## Constitutive acid phosphatase (PHO3) in Saccharomyces cerevisiae [P24031]

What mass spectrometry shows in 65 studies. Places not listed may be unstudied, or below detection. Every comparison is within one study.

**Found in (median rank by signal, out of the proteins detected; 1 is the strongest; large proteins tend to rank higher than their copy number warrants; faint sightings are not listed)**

colonies: rank 370 of 2500 (1 study)
cultured cells: rank 860 of 3100 (60 studies, middle half 580 to 1600)

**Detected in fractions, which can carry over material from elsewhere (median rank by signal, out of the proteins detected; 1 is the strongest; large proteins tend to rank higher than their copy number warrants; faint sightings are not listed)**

cultured cells, soluble fraction: rank 400 of 2700 (2 studies, 310 to 480)

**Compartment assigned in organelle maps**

cytosol: yeast cells

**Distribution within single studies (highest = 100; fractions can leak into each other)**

fractions of cultured cells: 100 kDa filter retentate 100, 50 kDa filter retentate 60

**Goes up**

rpn4 deletion vs wild type, both untreated [wild-type Saccharomyces cerevisiae cells grown in SCD medium]: 1.6-fold (n=4)
atg13 pho81 double deletion vs wild type, both under phosphate starvation [Saccharomyces cerevisiae W303-derived yeast cells]: 1.8-fold (n=3)
desiccated and rehydrated soluble fraction vs total lysate [clarified lysate of Saccharomyces cerevisiae BY4742 cells from log-phase culture]: 2-fold (n=3)
2 ug/ml tunicamycin (3 h) vs untreated [whole-cell homogenate of Saccharomyces cerevisiae (strain SSY122) cells grown in SCD medium]: quantified only in tunicamycin (n=3)
FAS2 promoter and 5' UTR swap vs wild type [baker's yeast cells]: 1.5-fold (n=4)

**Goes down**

tunicamycin (4 h) vs untreated [wild-type Saccharomyces cerevisiae cells grown in SCD medium]: 2.7-fold (n=4)
tunicamycin (4 h) vs untreated, in rpn4 deletion cells [wild-type Saccharomyces cerevisiae cells grown in SCD medium]: 1.7-fold (n=4)
two-compartment scale-down system with glucose gradients vs single well-mixed chemostat [glucose-limited chemostat cultures of Saccharomyces cerevisiae CEN.PK113-7D]: 1.6-fold (n=18)
ups1Δ vs wild type [Saccharomyces cerevisiae cells grown in synthetic complete glucose medium]: 2-fold (n=4)
Zeocin vs untreated, in wild-type cells [chromatin fraction of alpha-factor G1-arrested Saccharomyces cerevisiae cells]: 1.5-fold (n=3)
rrp6 deletion vs wild type, both naive [Saccharomyces cerevisiae BY4741 rrp6 deletion cells vs Saccharomyces cerevisiae BY4741 wild-type cells]: 1.5-fold (n=4)
ethanol vs glucose as carbon source, wild type [Saccharomyces cerevisiae cells]: 1.8-fold (n=4)